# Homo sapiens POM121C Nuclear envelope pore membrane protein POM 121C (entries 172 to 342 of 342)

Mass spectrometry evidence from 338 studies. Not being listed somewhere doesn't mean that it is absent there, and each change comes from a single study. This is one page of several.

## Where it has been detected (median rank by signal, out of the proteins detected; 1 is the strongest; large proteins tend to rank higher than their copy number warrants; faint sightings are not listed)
KM12SM cells: rank 4300 of 6700 (1 study)
Huh7 cells (Homo sapiens with Severe acute respiratory syndrome coronavirus 2): rank 4600 of 7600 (1 study)
liver: rank 4600 of 7500 (2 studies, 4600 to 4700)
BE(2)-C cells: rank 4600 of 7400 (1 study)
articular chondrocytes: rank 4500 of 7200 (1 study)
SKOV3-IP1 cells: rank 4200 of 6300 (1 study)
293T cells (Homo sapiens with Severe acute respiratory syndrome coronavirus 2): rank 4700 of 7600 (1 study)
neural progenitor cells: rank 4600 of 7500 (2 studies, 4500 to 4800)
293T cells: rank 4700 of 7600 (1 study)
colorectal tumor: rank 5400 of 10000 (1 study)
neural stem cells: rank 5000 of 8400 (2 studies, 4300 to 5700)
mobilized peripheral blood CD34+ cells: rank 5000 of 8300 (1 study)
MelJuSo cells: rank 4500 of 6700 (1 study)
iPSC-derived microglia: rank 4400 of 6500 (1 study)
HaCaT cells (Homo sapiens with Human alphaherpesvirus 1): rank 4500 of 6600 (1 study)
A549 cells (Homo sapiens with Influenza A virus): rank 5300 of 8800 (2 studies, 4400 to 6100)
IMR-90 cells: rank 5200 of 8500 (1 study)
dermal microvascular endothelial cells: rank 4500 of 6500 (1 study)
OECM-1 cells: rank 4600 of 6700 (1 study)
HFFF-TERT fibroblasts (Homo sapiens with Human betaherpesvirus 5): rank 5000 of 7800 (1 study)
fibroblasts (Homo sapiens with Human betaherpesvirus 5): rank 4700 of 6900 (1 study)
NCI-H929 cells: rank 5200 of 8500 (1 study)
KM12C cells: rank 4700 of 6800 (1 study)
T-ALL cells: rank 4900 of 7500 (1 study)
leukemic stem/progenitor cells: rank 5000 of 7800 (1 study)
H441 cells: rank 5000 of 7600 (1 study)
1BR3-hTERT cells: rank 4900 of 7400 (1 study)
TT cells: rank 5200 of 8100 (1 study)
iPSC-derived macrophages: rank 5500 of 9100 (1 study)
HMC3 cells: rank 5200 of 8200 (1 study)
KYSE-270 cells: rank 5300 of 8300 (1 study)
COR-L24 cells: rank 5600 of 8500 (1 study)
SU.86.86 cells: rank 5500 of 7900 (1 study)
SW1463 cells: rank 5800 of 8600 (1 study)
HT-1080 cells: rank 5700 of 8200 (1 study)
1321N1 cells: rank 6600 of 11000 (1 study)
JJN-3 cells: rank 5900 of 8400 (1 study)
SK-MEL-28 cells: rank 6900 of 11000 (1 study)
LS180 cells: rank 7300 of 11000 (1 study)

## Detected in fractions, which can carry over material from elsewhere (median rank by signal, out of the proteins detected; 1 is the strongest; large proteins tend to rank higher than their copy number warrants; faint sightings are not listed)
HEK293T cells, REEP5-positive ER membrane vesicles: rank 330 of 3700 (1 study)
HEK293 cells, nucleoplasm: rank 370 of 3400 (1 study)
coronary artery endothelial cells, nucleus: rank 340 of 1200 (1 study)
HEK293T cells, microsomes: rank 960 of 6400 (1 study)
HEK293F cells, nucleus: rank 1500 of 5100 (1 study)

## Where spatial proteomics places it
nucleus: NCI-H1975 cells, NCI-H2009 cells, NCI-H727 cells
nucleus, including nucleolus: HCC827 cells, U251 cells

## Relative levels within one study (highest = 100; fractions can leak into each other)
SK-BR-3 cells 100, HCC1187 cells 90, HCC1569 cells 81, HCC70 cells 77, down to HCC1937 cells 53
T47D cells 100, SUM149PT cells 70, MDA-MB-157 cells 62, BT-20 cells 61, down to HCC1419 cells 28
PH5CH hepatocytes 100, SNU-182 cells 91, Hep3B cells 89, HuH-6 cells 87, down to HLE cells 49
PANC-1 cells 100, Panc 10.05 cells 73, MIA PaCa-2 cells 73, HPAC cells 54, down to SW1990 cells 40
PH5CH cells 100, PH5CH-LTm cells 95, SNU-182 cells 92, Hep3B cells 90, down to HLE cells 50
GIN31 cells 100, GIN8 cells 67, astrocytes 47, GIN28 cells 41
fractions of neural stem cells: nucleus 100, whole 49, cytosol 28
fractions of HEK293T cells: REEP5-positive ER membrane vesicles 100, microsomes 24, whole 10

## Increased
NS1 G184R vs NS1 G184 virus (S103/I106 background) — human A549 cells — 1.5× (n=6)
NS1 G184R vs NS1 G184 virus (dsRNA-binding mutant, F103/M106 background) — human A549 cells — 1.8× (n=6)
25 µM mitragynine (24 h) vs DMSO vehicle — human HT-29 colorectal adenocarcinoma cells — 1.6× (n=5)
50 µM mitragynine (24 h) vs DMSO vehicle — human HT-29 colorectal adenocarcinoma cells — 2.8× (n=5)
Inflachromene (5 days) vs untreated — proliferative early-passage human IMR90 lung fibroblasts — 1.8× (n=3)
Ngn2-induced neurons (18 days) vs hiPSCs — human hiPSC-derived Ngn2-induced neurons vs human hiPSCs — 4.3× (n=2)
passage 0 vs day 17 of differentiation — human induced pluripotent stem cells differentiated into keratinocytes in culture — 1.7× (n=5)
day 4 of differentiation vs day 0 iPSCs — human Ff-I01 iPSCs differentiated into hepatocyte-like cells in 2D culture — 1.5× (n=2)
day 7 of differentiation vs day 0 iPSCs — human Ff-I01 iPSCs differentiated into hepatocyte-like cells in 2D culture — 2× (n=3)
day 9 of differentiation vs day 0 iPSCs — human Ff-I01 iPSCs differentiated into hepatocyte-like cells in 2D culture — 2× (n=3)
day 11 of differentiation vs day 0 iPSCs — human Ff-I01 iPSCs differentiated into hepatocyte-like cells in 2D culture — 1.8× (n=3); this study has 3 more such comparisons
CDS2 knockout vs control sgRNA — human K562 leukemia cells — 2.1× (n=4)
PLXNB2 siRNA knockdown vs control siRNA, both as clusters — human MDA-MB-231 breast cancer cells — 1.6× (n=3)
E14 (1 µM, 18 h) vs DMSO — human MM.1S multiple myeloma cells — 1.6× (n=4)
10 µM TBBPA vs DMSO (8 days) — in vitro differentiated human SGBS adipocytes — 1.6× (n=4)
CDS2 knockout vs control sgRNA — human SK-MEL-2 melanoma cells — 1.6× (n=4)
VZV infection (30 h) vs uninfected — human SK-N-BE2 neuroblastoma cells — 1.5× (n=4)

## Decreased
EBV infection (4 days) vs uninfected — primary B cells isolated from human peripheral blood and cultured — 1.4× (n=3)
EBV infection (7 days) vs uninfected — primary B cells isolated from human peripheral blood and cultured — 1.3× (n=3)
EBV infection (14 days) vs uninfected — primary B cells isolated from human peripheral blood and cultured — 1.6× (n=3)
EBV infection (28 days) vs uninfected — primary B cells isolated from human peripheral blood and cultured — 1.6× (n=3)
SARS-CoV-2 infection (24 h) vs mock — human Calu-3 cells — 1.4× (n=3)
GTPBP8 knockout vs wild type — mitochondria isolated from human HEK293 cells — 2× (n=3)
miR-34a vs negative control siRNA — human HEK293T cells — 1.5× (n=5)
serum starvation (0.01% FBS, 1 day) vs complete medium — proliferative early-passage human IMR90 lung fibroblasts — 1.7× (n=3)
day 1 vs day 0 of neuronal differentiation — H9 human embryonic stem cells differentiating into induced neurons by NGN2 induction — 1.4× (n=2)
day 2 vs day 0 of neuronal differentiation — H9 human embryonic stem cells differentiating into induced neurons by NGN2 induction — 1.5× (n=2)
day 4 vs day 0 of neuronal differentiation — H9 human embryonic stem cells differentiating into induced neurons by NGN2 induction — 1.9× (n=2)
day 6 vs day 0 of neuronal differentiation — H9 human embryonic stem cells differentiating into induced neurons by NGN2 induction — 2× (n=2); this study has 3 more such comparisons
iPSC 201B7 vs parental dermal fibroblasts — human induced pluripotent stem cells 201B7 vs human dermal fibroblasts HDF1388 in culture — 1.6× (n=3)
day 17 of differentiation vs day 0 — human induced pluripotent stem cells differentiated into keratinocytes in culture — 2.1× (n=5)
day 10 of neuronal differentiation vs undifferentiated iPSCs — human KOLF2.1J iPSCs differentiated into neurons in culture — 2× (n=5)
day 14 of neuronal differentiation vs undifferentiated iPSCs — human KOLF2.1J iPSCs differentiated into neurons in culture — 2.2× (n=5)
day 21 of neuronal differentiation vs undifferentiated iPSCs — human KOLF2.1J iPSCs differentiated into neurons in culture — 2.4× (n=5)
day 28 of neuronal differentiation vs undifferentiated iPSCs — human KOLF2.1J iPSCs differentiated into neurons in culture — 2× (n=5)
STARD7 shRNA knockdown vs control shRNA — human MCF7 breast cancer cells — 2.6× (n=3)
long-term estrogen-deprived (LTED) cells in their own estrogen-free medium vs parental cells in normal medium — human MCF7 breast cancer cells — 1.5× (n=3)
long-term estrogen deprivation vs parental regular medium — human MCF7 breast cancer cells — 1.7× (n=3)
WEHI-092 (6 h) vs DMSO — human MDA-MB-231 breast cancer cells — 1.8× (n=5)
radioresistant OE33R vs parental radiosensitive OE33P — human OE33 oesophageal adenocarcinoma cells — 1.5× (n=4)
10 µM TCBPS vs DMSO (8 days) — in vitro differentiated human SGBS adipocytes — 1.7× (n=4)
hypoxia vs normoxia, both at pH 7.4 — human SW1222 colorectal cancer cells — 2× (n=3)

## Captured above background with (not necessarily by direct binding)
GFP-USP11(C318S) pull-down vs GFP alone — anti-GFP pull-downs from human 293 cells — quantified only in USP11 C318S (n=3)
ARNTL pull-down vs IgG, enzalutamide-resistant 42D cells — RIME pull-downs from human 42D enzalutamide-resistant prostate cancer cells — 11× (n=4)
BirA-ADAR1 p110 EAA mutant vs BirA-GFP, both poly(I:C) treated — BioID proximity-labeling pull-downs from human Flp-In T-REx 293 cells — quantified only in p110 EAA poly(I:C) (n=3)
anti-p62 immunoprecipitation (wild-type p62 virus) vs IgG control — anti-p62 immunoprecipitates from HCMV-infected human foreskin fibroblasts — 17× (n=3)
TurboID-PARP7 pull-down vs parental cells without TurboID — streptavidin pull-downs of biotinylated proteins from human HAP1 cells — 11× (n=3)
GFP-METTL9 pull-down vs GFP alone — GFP-Trap pull-downs from human HEK-293 T-REx Flp-In cells — quantified only in GFP-METTL9 (n=3)
anti-CCT3 IP vs mock IgG IP, nuclear fraction — pull-downs from the nuclear fraction of DSP-crosslinked human HEK293-F cells — quantified only in nucleus CCT3 (n=4)
GlcNAz labeling vs no GlcNAz — GlcNAz click-chemistry pull-downs from human HEK293T cells — 15× (n=3)
FLAG-Nup50 (aa 1-120) pull-down vs empty vector — anti-FLAG pull-downs from human HEK293T cells — quantified only in FLAG-Nup50 1-120 (n=3)
BioID-Myc-EYA4 pull-down vs BioID-Myc alone — streptavidin pull-downs of biotinylated proteins from human HEK293T cells expressing BioID-Myc constructs — 3.4× (n=4)
SMPD4 C-terminal miniTurbo pull-down vs NLS-miniTurbo alone — streptavidin pull-downs of biotinylated proteins from human HEK293T cells expressing miniTurbo constructs — 18× (n=2)
TurboID-FOXN4 pull-down vs TurboID alone — streptavidin pull-downs from human 293T cells expressing TurboID — 7.6× (n=3)
APEX2-lamin A fusion vs free APEX2 — streptavidin pull-downs of biotinylated proteins from live human HEK293T cells expressing APEX2 constructs — 4.9× (n=4)
TurboID-TMEM120A vs TurboID-NES — streptavidin pull-downs from ER membrane fractions of human HEK293T cells treated with oleic acid — 4.6× (n=3)
EV RNA-tagged pull-down vs control, 3 h co-incubation — RNA-binding protein pull-downs from human Jurkat T cells co-incubated with EVs from RBE cells — quantified only in EV RNA 3 h (n=3)
AS25 monobody pull-down vs HA4 Y87A control monobody pull-down — streptavidin pull-downs with biotinylated monobodies from human K562 cell lysate — 3.7× (n=3)
ARNTL pull-down vs IgG, cells in FBS — RIME pull-downs from human LNCaP prostate cancer cells — 13× (n=4)
ARNTL pull-down vs IgG, cells treated with enzalutamide for 48 h — RIME pull-downs from human LNCaP prostate cancer cells — 8.3× (n=4)
IRF9-TurboID vs TurboID-GFP, both with IFN-α2 for 20 min — streptavidin pull-downs of biotinylated proteins from human MRC-5/hTERT lung fibroblasts expressing TurboID fusions — 7.3× (n=3)
CXXC1 pull-down vs IgG control — anti-IgG, anti-CXXC1 and anti-SETD1 immunoprecipitations from human multiple myeloma cells — 24× (n=4)
Ac4GalNAz-labelled pull-down vs vehicle (DMSO) pull-down — streptavidin pull-downs of newly synthesized extracellular matrix proteins from human NCI-H358 lung carcinoma cell tumoroids — 4.9× (n=4)
673A-MA probe pull-down vs DMSO no-probe control — streptavidin pull-downs from human cells with doxycycline-induced NRAS Q61R expression after 14 days of senescence induction — 5.4× (n=4)
TurboID-TRIM52 pull-down vs TurboID-EGFP pull-down, both with epoxomicin — streptavidin pull-downs of biotinylated proteins from human RKO cells expressing TurboID-TRIM52 vs streptavidin pull-downs of biotinylated proteins from human RKO cells expressing TurboID-EGFP — quantified only in TRIM52 epoxomicin (n=3)
HA-FLAG-CCNF pull-down vs HA-FLAG-TBC1D7 pull-down — anti-HA pull-downs from human SH-SY5Y cells stably expressing HA-FLAG-tagged proteins — quantified only in CCNF bait (n=3)
MX2-TurboID fusion vs TurboID released from MX2 (T2A control), no interferon — streptavidin pull-downs of biotinylated proteins from human U87-MG cells expressing doxycycline-induced MX2 constructs with TurboID — 3× (n=4)
MX2-TurboID fusion vs TurboID released from MX2 (T2A control), both infected with HSV-1 — streptavidin pull-downs of biotinylated proteins from human U87-MG cells expressing doxycycline-induced MX2 constructs with TurboID — 3.4× (n=4)

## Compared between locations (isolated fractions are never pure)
nucleus vs cytosol, resting cells — Homo sapiens CD4+ T cells — 18× higher (n=3)
nuclear fraction vs cytoplasmic fraction — Homo sapiens HEK293F cells — quantified only in nucleus input (n=4)
microsomes vs cell lysate — human HEK293T cells expressing cleavable epitope-tagged REEP5 — 2.3× higher (n=3)
HLE cells vs PH5CH hepatocytes — Homo sapiens — 1.9× lower (n=3)
nucleus vs whole cell input — human neural stem cells — 1.9× higher (n=4)
nucleus vs cytosol — human neural stem cells — 3.5× higher (n=4)

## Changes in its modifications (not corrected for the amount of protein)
K430 acetylation (A8CG34): KANSL2 knockout vs wild type — human JJN3 multiple myeloma cells — 1.6× higher (n=4)
S186 phosphorylation (A8CG34): 10% serum (10 min) vs untreated — human cardiac myocytes (HCM) in culture — 2.3× lower (n=4)
S190 phosphorylation (A8CG34): 10% serum (10 min) vs untreated — human BT-474 cells — 4.6× lower (n=4)
S190 phosphorylation (A8CG34): 10% serum (10 min) vs untreated — human cardiac myocytes (HCM) in culture — 2.5× lower (n=4)
S190 phosphorylation (A8CG34): 10% serum (10 min) vs untreated — human ML-1 cells — 4.8× lower (n=4)
S246 phosphorylation (A8CG34): vvDD-IL2 vaccinia virus infection vs mock — human PANC-1 pancreatic carcinoma cells — 1.3× lower (n=4)
S291 phosphorylation (A8CG34): vvDD-IL2 vaccinia virus infection vs mock — human PANC-1 pancreatic carcinoma cells — 1.9× lower (n=4)
S322 phosphorylation (A8CG34): 10% serum (10 min) vs untreated — human ML-1 cells — 23× lower (n=4)
S328 phosphorylation (A8CG34): CT45 siRNA vs control siRNA, untreated — human 59M ovarian cancer cells — 1.5× higher (n=4)
S328 phosphorylation (A8CG34): 10% serum (10 min) vs untreated — human BT-474 cells — 43× higher (n=4)
S328 phosphorylation (A8CG34): cisplatin for 24 h vs untreated, V5-CT45 cells — human OVCAR5 ovarian cancer cells — 3.2× higher (n=4)
S355 phosphorylation (A8CG34): vvDD-IL2 vaccinia virus infection vs mock — human PANC-1 pancreatic carcinoma cells — 1.5× higher (n=4)
S358 phosphorylation (A8CG34): activation for 18 h vs unstimulated — human Jurkat T cells — 2.5× lower (n=3)
S358 phosphorylation (A8CG34): vvDD-IL2 vaccinia virus infection vs mock — human PANC-1 pancreatic carcinoma cells — 1.3× higher (n=4)
S370 phosphorylation (A8CG34): 10% serum (10 min) vs untreated — human DLD-1 cells — 1.6× higher (n=4)
S370 phosphorylation (A8CG34): 10% serum (10 min) vs untreated — human MIA PaCa-2 cells — 1.8× higher (n=4)
S370 phosphorylation (A8CG34): 10% serum (10 min) vs untreated — human ML-1 cells — 1.8× higher (n=4)
S370 phosphorylation (A8CG34): DYRK1B-SFB overexpression (doxycycline, 36 h) vs DYRK1B control line — human RPE1 epithelial cells — 1.5× lower (n=2)
S416 phosphorylation (A8CG34): additional 10% serum (10 min) vs untreated — human SU-DHL-4 cells — 120× lower (n=4)
S444 phosphorylation (A8CG34): hypoxia and glucose deprivation vs normoxia and glucose-replete — human T24 bladder cancer cells — 5.5× higher (n=3)
S469 phosphorylation (A8CG34): vvDD-IL2 vaccinia virus infection vs mock — human PANC-1 pancreatic carcinoma cells — 2.3× higher (n=4)
S477 phosphorylation (A8CG34): vvDD-IL2 vaccinia virus infection vs mock — human PANC-1 pancreatic carcinoma cells — 2× lower (n=4)
S478 phosphorylation (A8CG34): vvDD-IL2 vaccinia virus infection vs mock — human PANC-1 pancreatic carcinoma cells — 1.9× lower (n=4)
S674 phosphorylation (A8CG34): 10% serum (10 min) vs untreated — human cardiac myocytes (HCM) in culture — 4.1× higher (n=4)
S692 phosphorylation (A8CG34): 10% serum (10 min) vs untreated — human BT-474 cells — 2.8× higher (n=4)
S692 phosphorylation (A8CG34): 10% serum (10 min) vs untreated — human MIA PaCa-2 cells — 86× higher (n=4)
S692 phosphorylation (A8CG34): 10% serum (10 min) vs untreated — human ML-1 cells — 40× higher (n=4)
S81 phosphorylation (A8CG34): 30 min anti-IgM stimulation vs unstimulated, both with DMSO solvent — human BL-2 Burkitt lymphoma cells — 1.3× higher (n=2)
S81 phosphorylation (A8CG34): DYRK1B-SFB overexpression (doxycycline, 36 h) vs DYRK1B control line — human RPE1 epithelial cells — 1.4× higher (n=2)
S935 phosphorylation (A8CG34): 10% serum (10 min) vs untreated — human BT-474 cells — 3× higher (n=4)
S935 phosphorylation (A8CG34): 10% serum (10 min) vs untreated — human cardiac myocytes (HCM) in culture — 5× higher (n=4)
S935 phosphorylation (A8CG34): 10% serum (10 min) vs untreated — human DLD-1 cells — 3.7× higher (n=4)
S935 phosphorylation (A8CG34): 10% serum (10 min) vs untreated — human HaCaT cells — 28× higher (n=4)
S935 phosphorylation (A8CG34): 10% serum (10 min) vs untreated — human MIA PaCa-2 cells — 2.4× higher (n=4)
S935 phosphorylation (A8CG34): 10% serum (10 min) vs untreated — human ML-1 cells — 5.3× higher (n=4)
S95 phosphorylation (A8CG34): HBSS starvation (1 h) vs fed DMEM — human A549 cells — 2.4× lower (n=6)
S95 phosphorylation (A8CG34): 30 min anti-IgM stimulation vs unstimulated, both with DMSO solvent — human BL-2 Burkitt lymphoma cells — 2.6× lower (n=2)
S95 phosphorylation (A8CG34): vvDD-IL2 vaccinia virus infection vs mock — human PANC-1 pancreatic carcinoma cells — 1.6× lower (n=4)
S95 phosphorylation (A8CG34): LB-100 (4 µM, 12 h) vs untreated — human SW-480 colorectal adenocarcinoma cells — 1.7× higher (n=4)
T180 phosphorylation (A8CG34): 10% serum (10 min) vs untreated — human ML-1 cells — 2.9× higher (n=4)
T204 phosphorylation (A8CG34): vvDD-IL2 vaccinia virus infection vs mock — human PANC-1 pancreatic carcinoma cells — 1.3× lower (n=4)
T474 phosphorylation (A8CG34): vvDD-IL2 vaccinia virus infection vs mock — human PANC-1 pancreatic carcinoma cells — 1.9× lower (n=4)
T965 phosphorylation (A8CG34): 10% serum (10 min) vs untreated — human DLD-1 cells — 12× higher (n=4)